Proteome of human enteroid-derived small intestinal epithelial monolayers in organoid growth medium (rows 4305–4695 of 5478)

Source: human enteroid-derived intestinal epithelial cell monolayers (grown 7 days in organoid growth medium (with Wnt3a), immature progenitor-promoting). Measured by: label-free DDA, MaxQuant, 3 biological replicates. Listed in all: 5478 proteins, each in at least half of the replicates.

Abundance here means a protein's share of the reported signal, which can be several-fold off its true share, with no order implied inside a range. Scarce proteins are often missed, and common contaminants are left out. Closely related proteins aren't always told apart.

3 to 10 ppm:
symbol,protein
ABCA2,ATP-binding cassette sub-family A member 2
ABCD1,ATP-binding cassette sub-family D member 1
ABCG1,ATP-binding cassette sub-family G member 1
ACYP2,Acylphosphatase-2
ADNP,Activity-dependent neuroprotector homeobox protein
ADO,2-aminoethanethiol dioxygenase
AGPAT3,1-acyl-sn-glycerol-3-phosphate acyltransferase gamma
ALG6,"Dolichyl pyrophosphate Man9GlcNAc2 alpha-1,3-glucosyltransferase"
ALS2CL,ALS2 C-terminal-like protein
ANAPC7,Anaphase-promoting complex subunit 7
ANKLE2,Ankyrin repeat and LEM domain-containing protein 2
ANKRD28,Serine/threonine-protein phosphatase 6 regulatory ankyrin repeat subunit A
ANTXR2,Anthrax toxin receptor 2
AP5S1,AP-5 complex subunit sigma-1
APIP,Methylthioribulose-1-phosphate dehydratase
ARFGAP2,ADP-ribosylation factor GTPase-activating protein 2
ARHGAP32,Rho GTPase-activating protein 32
ARHGAP44,Rho GTPase-activating protein 44
ARHGEF11,Rho guanine nucleotide exchange factor 11
ARID2,AT-rich interactive domain-containing protein 2
ARK2N,Protein ARK2N
ARSD,Arylsulfatase D
ATM,Serine-protein kinase ATM
ATRX,Transcriptional regulator ATRX
B3GNT2,"N-acetyllactosaminide beta-1,3-N-acetylglucosaminyltransferase 2"
BET1,BET1 homolog
BNIP1,Vesicle transport protein SEC20
BRD4,Bromodomain-containing protein 4
C11orf68,UPF0696 protein C11orf68
C11orf98,Uncharacterized protein C11orf98
C1D,Nuclear nucleic acid-binding protein C1D
CAMLG,Guided entry of tail-anchored proteins factor CAMLG
CAPN7,Calpain-7
CAV2,Caveolin-2
CC2D1B,Coiled-coil and C2 domain-containing protein 1B
CCDC134,Coiled-coil domain-containing protein 134
CCNK,Cyclin-K
CDIPT,CDP-diacylglycerol--inositol 3-phosphatidyltransferase
CDK1,Cyclin-dependent kinase 1
CFAP298,Cilia- and flagella-associated protein 298
CGGBP1,CGG triplet repeat-binding protein 1
CHEK2,Serine/threonine-protein kinase Chk2
CHKA,Choline kinase alpha
CHMP4A,Charged multivesicular body protein 4a
CLIC6,Chloride intracellular channel protein 6
CLPTM1L,Lipid scramblase CLPTM1L
CMC2,COX assembly mitochondrial protein 2 homolog
CMTR1,Cap-specific mRNA (nucleoside-2'-O-)-methyltransferase 1
CMTR2,Cap-specific mRNA (nucleoside-2'-O-)-methyltransferase 2
CNOT10,CCR4-NOT transcription complex subunit 10
COA7,Cytochrome c oxidase assembly factor 7
COIL,Coilin
COL6A3,Collagen alpha-3(VI) chain
CPS1,"Carbamoyl-phosphate synthase [ammonia], mitochondrial"
CPSF4,Cleavage and polyadenylation specificity factor subunit 4
CRNKL1,Crooked neck-like protein 1
CWC22,Pre-mRNA-splicing factor CWC22 homolog
CWC27,Spliceosome-associated protein CWC27 homolog
CYP2C19,Cytochrome P450 2C19
CYTH2/CYTH1,Cytohesin-2
DAPK1,Death-associated protein kinase 1
DDX54,ATP-dependent RNA helicase DDX54
DDX60,Probable ATP-dependent RNA helicase DDX60
DEGS1,Sphingolipid delta(4)-desaturase DES1
DENND4A,C-myc promoter-binding protein
DERL2,Derlin-2
DHX8,ATP-dependent RNA helicase DHX8
DICER1,Endoribonuclease Dicer
DMAC1,Distal membrane-arm assembly complex protein 1
DMXL1,DmX-like protein 1
DNAJC17,DnaJ homolog subfamily C member 17
DNAJC19,Mitochondrial import inner membrane translocase subunit TIM14
DPH2,2-(3-amino-3-carboxypropyl)histidine synthase subunit 2
DPH5,Diphthine methyl ester synthase
DUSP12,Dual specificity protein phosphatase 12
EBNA1BP2,Probable rRNA-processing protein EBP2
EIF4ENIF1,Eukaryotic translation initiation factor 4E transporter
ELAC2,Zinc phosphodiesterase ELAC protein 2
ELF1,ETS-related transcription factor Elf-1
EMC10,ER membrane protein complex subunit 10
ENGASE,Cytosolic endo-beta-N-acetylglucosaminidase
EPDR1,Mammalian ependymin-related protein 1
ERC1,ELKS/Rab6-interacting/CAST family member 1
EXOSC8,Exosome complex component RRP43
EXOSC9,Exosome complex component RRP45
FADS1,Acyl-CoA (8-3)-desaturase
FARS2,"Phenylalanine--tRNA ligase, mitochondrial"
FBXL15,F-box/LRR-repeat protein 15
FEZ2,Fasciculation and elongation protein zeta-2
FKBP5,Peptidyl-prolyl cis-trans isomerase FKBP5
FN3K,Fructosamine-3-kinase
GADD45GIP1,Large ribosomal subunit protein mL64
GAMT,Guanidinoacetate N-methyltransferase
GATAD2B,Transcriptional repressor p66-beta
GCAT,"2-amino-3-ketobutyrate coenzyme A ligase, mitochondrial"
GEMIN7,Gem-associated protein 7
GFM2,"Ribosome-releasing factor 2, mitochondrial"
GGT7,Glutathione hydrolase 7
GHDC,GH3 domain-containing protein
GINS4,DNA replication complex GINS protein SLD5
GNAI1,Guanine nucleotide-binding protein G(i) subunit alpha-1
GPAA1,GPI-anchor transamidase component GPAA1
GPAT4,Glycerol-3-phosphate acyltransferase 4
GPATCH8,G patch domain-containing protein 8
GPT2,Alanine aminotransferase 2
GSDME,Gasdermin-E
GSTCD,Glutathione S-transferase C-terminal domain-containing protein
HABP4,Intracellular hyaluronan-binding protein 4
HACD2,Very-long-chain (3R)-3-hydroxyacyl-CoA dehydratase 2
HECTD4,Probable E3 ubiquitin-protein ligase HECTD4
HMCES,Abasic site processing protein HMCES
HNF1B,Hepatocyte nuclear factor 1-beta
HS2ST1,Heparan sulfate 2-O-sulfotransferase 1
HSD3B7,3 beta-hydroxysteroid dehydrogenase type 7
HYI,Putative hydroxypyruvate isomerase
INPP4A,Inositol polyphosphate-4-phosphatase type I A
INTS10,Integrator complex subunit 10
IQGAP3,Ras GTPase-activating-like protein IQGAP3
IRS1,Insulin receptor substrate 1
IVNS1ABP,Influenza virus NS1A-binding protein
JAK2,Tyrosine-protein kinase JAK2
JMJD6,Bifunctional arginine demethylase and lysyl-hydroxylase JMJD6
KANK1,KN motif and ankyrin repeat domain-containing protein 1
KAT7,Histone acetyltransferase KAT7
KCTD14,BTB/POZ domain-containing protein KCTD14
KDF1,Keratinocyte differentiation factor 1
KIF16B,Kinesin-like protein KIF16B
KIF1B,Kinesin-like protein KIF1B
KIF21A,Kinesin-like protein KIF21A
KIF3A,Kinesin-like protein KIF3A
KYAT1,Kynurenine--oxoglutarate transaminase 1
LATS1,Serine/threonine-protein kinase LATS1
LCMT1,Leucine carboxyl methyltransferase 1
LGALSL,Galectin-related protein
LMTK2,Serine/threonine-protein kinase LMTK2
LRAT,Lecithin retinol acyltransferase
LRWD1,Leucine-rich repeat and WD repeat-containing protein 1
LSM12,Protein LSM12
LXN,Latexin
LYRM7,Complex III assembly factor LYRM7
MAB21L4,Protein mab-21-like 4
MAGT1,Dolichyl-diphosphooligosaccharide--protein glycosyltransferase subunit MAGT1
MAN1A2,"Mannosyl-oligosaccharide 1,2-alpha-mannosidase IB"
MAP3K6,Mitogen-activated protein kinase kinase kinase 6
MAPKAP1,Target of rapamycin complex 2 subunit MAPKAP1
MBD2,Methyl-CpG-binding domain protein 2
MDC1,Mediator of DNA damage checkpoint protein 1
MDN1,Midasin
MDP1,Magnesium-dependent phosphatase 1
MED4,Mediator of RNA polymerase II transcription subunit 4
METTL15,12S rRNA N(4)-cytidine methyltransferase METTL15
MID1IP1,Mid1-interacting protein 1
MIDEAS,Mitotic deacetylase-associated SANT domain protein
MLF2,Myeloid leukemia factor 2
MLH1,DNA mismatch repair protein Mlh1
MLXIPL,Carbohydrate-responsive element-binding protein
MMAB,Corrinoid adenosyltransferase MMAB
MMP24OS,Protein MMP24OS
MOCS2,Molybdopterin synthase catalytic subunit
MPZL2,Myelin protein zero-like protein 2
MRPL18,Large ribosomal subunit protein uL18m
MRPL27,Large ribosomal subunit protein bL27m
MRPL55,Large ribosomal subunit protein mL55
MRPS33,Small ribosomal subunit protein mS33
MSRA,Mitochondrial peptide methionine sulfoxide reductase
MT-ND4,NADH-ubiquinone oxidoreductase chain 4
MTG1,Mitochondrial ribosome-associated GTPase 1
MYL9,Myosin regulatory light polypeptide 9
MYRF,Myelin regulatory factor
NDUFAF6,"NADH dehydrogenase (ubiquinone) complex I, assembly factor 6"
NDUFAF7,"Protein arginine methyltransferase NDUFAF7, mitochondrial"
NFIC,Nuclear factor 1 C-type
NFRKB,Nuclear factor related to kappa-B-binding protein
NFYC,Nuclear transcription factor Y subunit gamma
NIP7,60S ribosome subunit biogenesis protein NIP7 homolog
NIPBL,Nipped-B-like protein
NMI,N-myc-interactor
NMRK1,Nicotinamide riboside kinase 1
NMT2,Glycylpeptide N-tetradecanoyltransferase 2
NR2F6,Nuclear receptor subfamily 2 group F member 6
NSA2,Ribosome biogenesis protein NSA2 homolog
OARD1,ADP-ribose glycohydrolase OARD1
OXR1,Oxidation resistance protein 1
PAF1,RNA polymerase II-associated factor 1 homolog
PAPSS2,Bifunctional 3'-phosphoadenosine 5'-phosphosulfate synthase 2
PAXIP1,PAX-interacting protein 1
PDZD8,PDZ domain-containing protein 8
PEX1,Peroxisomal ATPase PEX1
PGM5,Phosphoglucomutase-like protein 5
PHC2,Polyhomeotic-like protein 2
PHIP,PH-interacting protein
PHLDA2,Pleckstrin homology-like domain family A member 2
PHLDB1,Pleckstrin homology-like domain family B member 1
PHYH,"Phytanoyl-CoA dioxygenase, peroxisomal"
PIGN,GPI ethanolamine phosphate transferase 1
PIK3R2,Phosphatidylinositol 3-kinase regulatory subunit beta
PLPP6,Polyisoprenoid diphosphate/phosphate phosphohydrolase PLPP6
POLR2G,DNA-directed RNA polymerase II subunit RPB7
POP7,Ribonuclease P protein subunit p20
PPARG,Peroxisome proliferator-activated receptor gamma
PRCP,Lysosomal Pro-X carboxypeptidase
PSMG4,Proteasome assembly chaperone 4
PTK2B,Protein-tyrosine kinase 2-beta
RAB20,Ras-related protein Rab-20
RABAC1,Prenylated Rab acceptor protein 1
RABEP1,Rab GTPase-binding effector protein 1
RABGGTB,Geranylgeranyl transferase type-2 subunit beta
RABIF,Guanine nucleotide exchange factor MSS4
RAP2C,Ras-related protein Rap-2c
RASAL1,RasGAP-activating-like protein 1
RBBP5,Retinoblastoma-binding protein 5
RBBP9,Serine hydrolase RBBP9
RBM12B,RNA-binding protein 12B
RBPMS,RNA-binding protein with multiple splicing
RC3H1,Roquin-1
RELL1,RELT-like protein 1
RFC2,Replication factor C subunit 2
RMC1,Regulator of MON1-CCZ1 complex
RNF123,E3 ubiquitin-protein ligase RNF123
RNF126,E3 ubiquitin-protein ligase RNF126
RPF1,Ribosome production factor 1
RRAGA/RRAGB,Ras-related GTP-binding protein A
SAT2,Thialysine N-epsilon-acetyltransferase
SAV1,Protein salvador homolog 1
SBF2,Myotubularin-related protein 13
SCD5,Stearoyl-CoA desaturase 5
SCG2,Secretogranin-2
SCRN3,Secernin-3
SH3PXD2B,SH3 and PX domain-containing protein 2B
SHC1,SHC-transforming protein 1
SIPA1L1,Signal-induced proliferation-associated 1-like protein 1
SLC12A9,Solute carrier family 12 member 9
SLC17A5,Sialin
SLC25A17,Peroxisomal membrane protein PMP34
SLC26A6,Solute carrier family 26 member 6
SLC2A3/SLC2A14,"Solute carrier family 2, facilitated glucose transporter member 3"
SLC37A4,Glucose-6-phosphate exchanger SLC37A4
SLC39A11,Zinc transporter ZIP11
SLC44A2,Choline transporter-like protein 2
SLC48A1,Heme transporter HRG1
SMNDC1,Survival of motor neuron-related-splicing factor 30
SNRPF,Small nuclear ribonucleoprotein F
SNX27,Sorting nexin-27
SNX30,Sorting nexin-30
SORBS1,Sorbin and SH3 domain-containing protein 1
SORT1,Sortilin
SPAST,Spastin
SPG21,Maspardin
SRD5A3,Polyprenal reductase
STAT2,Signal transducer and activator of transcription 2
STMN1,Stathmin
STOM,Stomatin
STX17,Syntaxin-17
SUPV3L1,"ATP-dependent RNA helicase SUPV3L1, mitochondrial"
TACC1,Transforming acidic coiled-coil-containing protein 1
TBC1D10B,TBC1 domain family member 10B
TBC1D24,TBC1 domain family member 24
THADA,tRNA (32-2'-O)-methyltransferase regulator THADA
TIMM9,Mitochondrial import inner membrane translocase subunit Tim9
TK2,"Thymidine kinase 2, mitochondrial"
TMEM106B,Transmembrane protein 106B
TMEM115,Transmembrane protein 115
TMEM161A,Transmembrane protein 161A
TMEM164,Transmembrane protein 164
TMEM208,Transmembrane protein 208
TMEM62,Transmembrane protein 62
TMEM9B,Transmembrane protein 9B
TMLHE,"Trimethyllysine dioxygenase, mitochondrial"
TMTC4,Protein O-mannosyl-transferase TMTC4
TNFRSF10A,Tumor necrosis factor receptor superfamily member 10A
TNK1,Non-receptor tyrosine-protein kinase TNK1
TPBG,Trophoblast glycoprotein
TRAM1,Translocating chain-associated membrane protein 1
TRAPPC10,Trafficking protein particle complex subunit 10
TRAPPC11,Trafficking protein particle complex subunit 11
TRAPPC13,Trafficking protein particle complex subunit 13
TRAPPC9,Trafficking protein particle complex subunit 9
TRIM3,Tripartite motif-containing protein 3
TRIM33,E3 ubiquitin-protein ligase TRIM33
TRIR,Telomerase RNA component interacting RNase
TRMT61B,"tRNA (adenine(58)-N(1))-methyltransferase, mitochondrial"
TSC22D4,TSC22 domain family protein 4
TSPAN6,Tetraspanin-6
TTMP,TPA-induced transmembrane protein
TXNDC9,Thioredoxin domain-containing protein 9
TYMP,Thymidine phosphorylase
UBE2J1,Ubiquitin-conjugating enzyme E2 J1
UBE3B,Ubiquitin-protein ligase E3B
UBFD1,Ubiquitin domain-containing protein UBFD1
UBLCP1,Ubiquitin-like domain-containing CTD phosphatase 1
UNG,Uracil-DNA glycosylase
UQCC1,Ubiquinol-cytochrome c reductase complex assembly factor 1
UQCC2,Ubiquinol-cytochrome c reductase complex assembly factor 2
UQCR11,Cytochrome b-c1 complex subunit 10
VAMP7,Vesicle-associated membrane protein 7
WDR26,WD repeat-containing protein 26
WDR4,tRNA (guanine-N(7)-)-methyltransferase non-catalytic subunit WDR4
WDR59,GATOR2 complex protein WDR59
WDR70,WD repeat-containing protein 70
WDR75,WD repeat-containing protein 75
WRN,Bifunctional 3'-5' exonuclease/ATP-dependent helicase WRN
YIF1B,Protein YIF1B
YIPF4,Protein YIPF4
YME1L1,ATP-dependent zinc metalloprotease YME1L1
ZC3H18,Zinc finger CCCH domain-containing protein 18
ZCCHC8,Zinc finger CCHC domain-containing protein 8
ZNF592,Zinc finger protein 592
ZNFX1,NFX1-type zinc finger-containing protein 1

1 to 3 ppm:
gene_name,name
ADISSP,Adipose-secreted signaling protein
ALG9,"Alpha-1,2-mannosyltransferase ALG9"
ANAPC2,Anaphase-promoting complex subunit 2
ATG2A,Autophagy-related protein 2 homolog A
ATP10B,Phospholipid-transporting ATPase VB
ATP11A,Phospholipid-transporting ATPase IH
BABAM1,BRISC and BRCA1-A complex member 1
BPTF,Nucleosome-remodeling factor subunit BPTF
BTN3A3,Butyrophilin subfamily 3 member A3
CASP9,Caspase-9
CDC123,Translation initiation factor eIF2 assembly protein
CES1,Liver carboxylesterase 1
CHAMP1,Chromosome alignment-maintaining phosphoprotein 1
CHPF,Chondroitin sulfate synthase 2
CYP3A4,Cytochrome P450 3A4
DIPK2A,Divergent protein kinase domain 2A
DNAJB12,DnaJ homolog subfamily B member 12
DYM,Dymeclin
EDC3,Enhancer of mRNA-decapping protein 3
EEPD1,Endonuclease/exonuclease/phosphatase family domain-containing protein 1
EGFR,Epidermal growth factor receptor
EPB41L4B,Band 4.1-like protein 4B
ERCC3,General transcription and DNA repair factor IIH helicase/translocase subunit XPB
ERI1,3'-5' exoribonuclease 1
EXOSC3,Exosome complex component RRP40
FDX2,"Ferredoxin-2, mitochondrial"
FLNC,Filamin-C
FLRT3,Leucine-rich repeat transmembrane protein FLRT3
FNDC3B,Fibronectin type III domain-containing protein 3B
GABPB1,GA-binding protein subunit beta-1
GLUL,Glutamine synthetase
GNPTAB,N-acetylglucosamine-1-phosphotransferase subunits alpha/beta
GPR107,Protein GPR107
GRAMD4,GRAM domain-containing protein 4
HLA-DMB,"HLA class II histocompatibility antigen, DM beta chain"
HSDL1,Inactive hydroxysteroid dehydrogenase-like protein 1
KEAP1,Kelch-like ECH-associated protein 1
KIF23,Kinesin-like protein KIF23
LCT,Lactase/phlorizin hydrolase
MARK3,MAP/microtubule affinity-regulating kinase 3
MED18,Mediator of RNA polymerase II transcription subunit 18
MOCOS,Molybdenum cofactor sulfurase
MORC3,MORC family CW-type zinc finger protein 3
MRPL33,Large ribosomal subunit protein bL33m
NCK2,Cytoplasmic protein NCK2
NELFCD,Negative elongation factor C/D
NFYA,Nuclear transcription factor Y subunit alpha
NPNT,Nephronectin
NRP2,Neuropilin-2
OASL,2'-5'-oligoadenylate synthase-like protein
PACS1,Phosphofurin acidic cluster sorting protein 1
PALS2,Protein PALS2
PARD3,Partitioning defective 3 homolog
PBLD,Phenazine biosynthesis-like domain-containing protein
PEG10,Retrotransposon-derived protein PEG10
PHF3,PHD finger protein 3
PLEKHF2,Pleckstrin homology domain-containing family F member 2
PLPP1,Phospholipid phosphatase 1
POLG,DNA polymerase subunit gamma-1
POP4,Ribonuclease P protein subunit p29
PROM2,Prominin-2
PRPF38A,Pre-mRNA-splicing factor 38A
PSENEN,Gamma-secretase subunit PEN-2
PTDSS1,Phosphatidylserine synthase 1
PYCR3,Pyrroline-5-carboxylate reductase 3
REEP4,Receptor expression-enhancing protein 4
RIN2,Ras and Rab interactor 2
SIPA1,Signal-induced proliferation-associated protein 1
SLC51B,Organic solute transporter subunit beta
SMOC2,SPARC-related modular calcium-binding protein 2
STRBP,Spermatid perinuclear RNA-binding protein
SYTL1,Synaptotagmin-like protein 1
TMEM68,DGAT1/2-independent enzyme synthesizing storage lipids
TMEM94,Transmembrane protein 94
TRIM22,E3 ubiquitin-protein ligase TRIM22
TUT7,Terminal uridylyltransferase 7
TVP23B/TVP23C,Golgi apparatus membrane protein TVP23 homolog B
UBAP2,Ubiquitin-associated protein 2
UGT2B17/UGT2B15,UDP-glucuronosyltransferase 2B17
UTP4,U3 small nucleolar RNA-associated protein 4 homolog
WASHC3,WASH complex subunit 3
WIPF2,WAS/WASL-interacting protein family member 2
ZFP36L2,mRNA decay activator protein ZFP36L2